**yrfF (Putative membrane protein IgaA homolog) in Escherichia coli [P45800]**

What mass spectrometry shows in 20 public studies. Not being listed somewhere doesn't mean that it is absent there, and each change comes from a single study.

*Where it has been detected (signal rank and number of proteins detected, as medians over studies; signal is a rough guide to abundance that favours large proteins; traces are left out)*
- cultured cells: no. 1200 of 2400 (10 studies, middle half 940 to 1400)
- cultured cells (Escherichia coli with Piromyces finnis): no. 1000 of 1600 (1 study)
- cultured cells (Escherichia coli with Escherichia virus T7): no. 1500 of 2700 (1 study)
- biofilm: no. 1600 of 2400 (1 study)

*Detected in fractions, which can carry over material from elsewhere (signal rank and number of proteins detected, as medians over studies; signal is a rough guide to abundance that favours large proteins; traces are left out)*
- cultured cells, membrane vesicles, gradient fraction 4: no. 150 of 2000 (1 study)
- cultured cells, membrane vesicles, gradient fraction 5: no. 160 of 2000 (1 study)
- cultured cells, membrane vesicles, gradient fraction 3: no. 170 of 1600 (1 study)
- cultured cells, membrane vesicles, gradient fraction 6: no. 200 of 2000 (1 study)
- cultured cells, outer membrane: no. 89 of 400 (1 study)
- cultured cells, membrane vesicles, gradient fraction 7: no. 260 of 2000 (1 study)
- cultured cells, membrane vesicles, gradient fraction 11: no. 300 of 1900 (1 study)
- cultured cells, membranes: no. 300 of 1600 (2 studies, 250 to 340)
- cultured cells, membrane vesicles: no. 310 of 1500 (1 study)
- cultured cells, membrane vesicles, gradient fraction 8: no. 360 of 2000 (1 study)

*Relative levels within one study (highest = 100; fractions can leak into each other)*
- fractions of cultured cells: membrane vesicles, gradient fraction 4 100, membrane vesicles, gradient fraction 5 86, membrane vesicles, gradient fraction 3 82, membrane vesicles, gradient fraction 6 70, down to membrane vesicles 39
- fractions of cultured cells: Tris/SDS-soluble fraction 100, Tris/Triton X-100-soluble fraction 33

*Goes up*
- evolved K4Me1 vs K4e parental strain, during mevalonate production [engineered formatotrophic Escherichia coli K4 strains carrying the mevalonate pathway plasmid]: 2.2-fold (n=4)
- stationary phase (22 h) vs exponential phase (3 h) [Escherichia coli BLR(DE3) cells grown in Luria Bertani broth]: 2.5-fold (n=5)

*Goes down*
- periplasmic hGH production (OmpA signal peptide) vs empty vector [Escherichia coli W3110 Δrha cells carrying a rhamnose-inducible expression vector, grown in LB]: quantified only in empty vector (n=3)
- periplasmic hGH production (PhoA signal peptide) vs empty vector [Escherichia coli W3110 Δrha cells carrying a rhamnose-inducible expression vector, grown in LB]: quantified only in empty vector (n=3)

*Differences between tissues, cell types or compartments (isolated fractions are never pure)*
- Tris/Triton X-100-soluble fraction vs Tris-soluble fraction [Escherichia coli K-12 MG1655 cells grown in LB to early stationary phase]: quantified only in Triton-soluble (n=3)
- Tris/SDS-soluble fraction vs Tris-soluble fraction [Escherichia coli K-12 MG1655 cells grown in LB to early stationary phase]: quantified only in SDS-soluble (n=3)